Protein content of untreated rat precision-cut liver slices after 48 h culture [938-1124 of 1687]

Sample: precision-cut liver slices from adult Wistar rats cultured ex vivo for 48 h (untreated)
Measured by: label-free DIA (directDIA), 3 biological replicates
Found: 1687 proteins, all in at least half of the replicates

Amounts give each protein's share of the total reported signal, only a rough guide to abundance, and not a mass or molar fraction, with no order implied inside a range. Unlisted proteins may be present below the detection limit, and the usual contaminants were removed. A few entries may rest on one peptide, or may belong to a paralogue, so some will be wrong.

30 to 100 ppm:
Gene,Protein
Abcb1,ATP-dependent translocase ABCB1
Acbd3,Golgi resident protein GCP60
Acp2,Lysosomal acid phosphatase
Acsm3,"Acyl-coenzyme A synthetase ACSM3, mitochondrial"
Actn1,Alpha-actinin-1
Ahsg,Alpha-2-HS-glycoprotein
Aimp2,Aminoacyl tRNA synthase complex-interacting multifunctional protein 2
Aldh16a1,Aldehyde dehydrogenase family 16 member A1
Anp32b,Acidic leucine-rich nuclear phosphoprotein 32 family member B
Ap1b1,AP-1 complex subunit beta-1
Ap1m1,AP-1 complex subunit mu-1
Apoa1,Apolipoprotein A-I
Arf5,ADP-ribosylation factor 5
Arf6,ADP-ribosylation factor 6
Arpc1a,Actin-related protein 2/3 complex subunit 1A
Arpc1b,Actin-related protein 2/3 complex subunit 1B
Arpc2,Actin-related protein 2/3 complex subunit 2
Arpc5l,Actin-related protein 2/3 complex subunit 5-like protein
As3mt,Arsenite methyltransferase
Asgr2,Asialoglycoprotein receptor 2
Atp1b1,Sodium/potassium-transporting ATPase subunit beta-1
Atp1b3,Sodium/potassium-transporting ATPase subunit beta-3
Bax,Apoptosis regulator BAX
Bbox1,Gamma-butyrobetaine dioxygenase
Calm1/Calm2/Calm3,Calmodulin-1
Capza1,F-actin-capping protein subunit alpha-1
Cbr4,3-oxoacyl-[acyl-carrier-protein] reductase
Ccdc47,PAT complex subunit CCDC47
Cd14,Monocyte differentiation antigen CD14
Cdh17,Cadherin-17
Ces1e,Carboxylesterase 1E
Cisd1,CDGSH iron-sulfur domain-containing protein 1
Ckb,Creatine kinase B-type
Col1a1,Collagen alpha-1(I) chain
Coq5,"2-methoxy-6-polyprenyl-1,4-benzoquinol methylase, mitochondrial"
Coro1b,Coronin-1B
Cotl1,Coactosin-like protein
Cpped1,Serine/threonine-protein phosphatase CPPED1
Crot,Peroxisomal carnitine O-octanoyltransferase
Cttn,Src substrate cortactin
Cyp1a2,Cytochrome P450 1A2
Cyp2a3,Cytochrome P450 2A3
Cyp2c13,"Cytochrome P450 2C13, male-specific"
Cyp3a1,Cytochrome P450 3A1
Cyp4f1,Cytochrome P450 4F1
Dao,D-amino-acid oxidase
Ddx1,ATP-dependent RNA helicase DDX1
Ddx21,Nucleolar RNA helicase 2
Dhodh,"Dihydroorotate dehydrogenase (quinone), mitochondrial"
Dnm1l,Dynamin-1-like protein
Dnm2,Dynamin-2
Dpp7,Dipeptidyl peptidase 2
Eif3b,Eukaryotic translation initiation factor 3 subunit B
Eif3d,Eukaryotic translation initiation factor 3 subunit D
Eif3i,Eukaryotic translation initiation factor 3 subunit I
Eif5,Eukaryotic translation initiation factor 5
Elovl5,Very long chain fatty acid elongase 5
Enpep,Glutamyl aminopeptidase
Enpp3,Ectonucleotide pyrophosphatase/phosphodiesterase family member 3
Epb41l4b,Band 4.1-like protein 4B
Epn2,Epsin-2
Ero1a,ERO1-like protein alpha
Esyt1,Extended synaptotagmin-1
F11r,Junctional adhesion molecule A
Fdx1,"Adrenodoxin, mitochondrial"
Fkbp8,Peptidyl-prolyl cis-trans isomerase FKBP8
Fxyd1,Phospholemman
Gamt,Guanidinoacetate N-methyltransferase
Gc,Vitamin D-binding protein
Gchfr,GTP cyclohydrolase 1 feedback regulatory protein
Gfm1,"Elongation factor G, mitochondrial"
Gls2,"Glutaminase liver isoform, mitochondrial"
Gmfb,Glia maturation factor beta
Gmps,GMP synthase [glutamine-hydrolyzing]
Gnai2,Guanine nucleotide-binding protein G(i) subunit alpha-2
Gpd2,"Glycerol-3-phosphate dehydrogenase, mitochondrial"
Gpnmb,Transmembrane glycoprotein NMB
Gstm7,Glutathione S-transferase Mu 7
Gys2,"Glycogen [starch] synthase, liver"
Hsdl2,Hydroxysteroid dehydrogenase-like protein 2
Ide,Insulin-degrading enzyme
Ilf2,Interleukin enhancer-binding factor 2
Ilk,Scaffold protein ILK
Irgm,Immunity-related GTPase family M protein
Itga1,Integrin alpha-1
Jagn1,Protein jagunal homolog 1
Jup,Junction plakoglobin
Kif1c,Kinesin-like protein KIF1C
Krtcap2,Dolichyl-diphosphooligosaccharide--protein glycosyltransferase subunit KCP2
Kyat1,Kynurenine--oxoglutarate transaminase 1
Lactb2,Endoribonuclease LACTB2
Lcn2,Neutrophil gelatinase-associated lipocalin
Lgsn,Lengsin
Lhpp,Phospholysine phosphohistidine inorganic pyrophosphate phosphatase
Lonp2,"Lon protease homolog 2, peroxisomal"
Mapre1,Microtubule-associated protein RP/EB family member 1
Mat2a,S-adenosylmethionine synthase isoform type-2
Matr3,Matrin-3
Mbl2,Mannose-binding protein C
Mecr,"Enoyl-[acyl-carrier-protein] reductase, mitochondrial"
Mt-nd3,NADH-ubiquinone oxidoreductase chain 3
Mtdh,Protein LYRIC
Mtpn,Myotrophin
Myo1d,Unconventional myosin-Id
Naga,Alpha-N-acetylgalactosaminidase
Naxd,ATP-dependent (S)-NAD(P)H-hydrate dehydratase
Ncln,BOS complex subunit NCLN
Nedd4,E3 ubiquitin-protein ligase NEDD4
Nfia,Nuclear factor 1 A-type
Nos2,"Nitric oxide synthase, inducible"
Nt5e,5'-nucleotidase
Nucb2,Nucleobindin-2
Nudc,Nuclear migration protein nudC
Pafah1b2,Platelet-activating factor acetylhydrolase IB subunit alpha2
Pdlim1,PDZ and LIM domain protein 1
Pepd,Xaa-Pro dipeptidase
Phgdh,D-3-phosphoglycerate dehydrogenase
Picalm,Phosphatidylinositol-binding clathrin assembly protein
Pld3,5'-3' exonuclease PLD3
Pmpca,Mitochondrial-processing peptidase subunit alpha
Ppp1ca,Serine/threonine-protein phosphatase PP1-alpha catalytic subunit
Prep,Prolyl endopeptidase
Prkacb,cAMP-dependent protein kinase catalytic subunit beta
Prrc1,Protein PRRC1
Psmb7,Proteasome subunit beta type-7
Psmc5,26S proteasome regulatory subunit 8
Pura,Transcriptional activator protein Pur-alpha
Q642A4,UPF0598 protein C8orf82 homolog
Qars1,Glutamine--tRNA ligase
Rab29,Ras-related protein Rab-7L1
Rab8a,Ras-related protein Rab-8A
Rad23b,UV excision repair protein RAD23 homolog B
Rbbp7,Histone-binding protein RBBP7
Rer1,Protein RER1
Rhoa,Transforming protein RhoA
Rmdn1,Regulator of microtubule dynamics protein 1
Rmdn3,Regulator of microtubule dynamics protein 3
Rpl35,Large ribosomal subunit protein uL29
Rps17,Small ribosomal subunit protein eS17
Rtcb,RNA-splicing ligase RtcB homolog
Sars1,"Serine--tRNA ligase, cytoplasmic"
Scarb1,Scavenger receptor class B member 1
Scarb2,Lysosome membrane protein 2
Sel1l,Protein sel-1 homolog 1
Septin11,Septin-11
Septin2,Septin-2
Serpina3l,Serine protease inhibitor A3L
Serping1,Plasma protease C1 inhibitor
Serpinh1,Serpin H1
Siae,Sialate O-acetylesterase
Slc26a1,Sulfate anion transporter 1
Slco1a1,Solute carrier organic anion transporter family member 1A1
Slco1b2,Solute carrier organic anion transporter family member 1B2
Snrpb/Snrpn,Small nuclear ribonucleoprotein-associated protein B
Snu13,NHP2-like protein 1
Snx3,Sorting nexin-3
Snx5,Sorting nexin-5
Ssr3,Translocon-associated protein subunit gamma
Steap4,Metalloreductase STEAP4
Stip1,Stress-induced-phosphoprotein 1
Sugt1,Protein SGT1 homolog
Sult2a1,Sulfotransferase 2A1
Sumo2/Sumo3,Small ubiquitin-related modifier 2
Syngr2,Synaptogyrin-2
Synj2bp,Synaptojanin-2-binding protein
Tamm41,"Phosphatidate cytidylyltransferase, mitochondrial"
Tdo2,"Tryptophan 2,3-dioxygenase"
Thnsl2,Threonine synthase-like 2
Timm44,Mitochondrial import inner membrane translocase subunit TIM44
Tjp1,Tight junction protein ZO-1
Tmco1,Calcium load-activated calcium channel
Tmem126a,Transmembrane protein 126A
Tmem214,Transmembrane protein 214
Tmem38b,Trimeric intracellular cation channel type B
Tmem86b,Lysoplasmalogenase TMEM86B
Tollip,Toll-interacting protein
Tpm3,Tropomyosin alpha-3 chain
Tpp1,Tripeptidyl-peptidase 1
Tpp2,Tripeptidyl-peptidase 2
Twf1,Twinfilin-1
Txnrd2,"Thioredoxin reductase 2, mitochondrial"
Tymp,Thymidine phosphorylase
Ube4a,Ubiquitin conjugation factor E4 A
Urod,Uroporphyrinogen decarboxylase
Vapa,Vesicle-associated membrane protein-associated protein A
Vps29,Vacuolar protein sorting-associated protein 29
Wars1,"Tryptophan--tRNA ligase, cytoplasmic"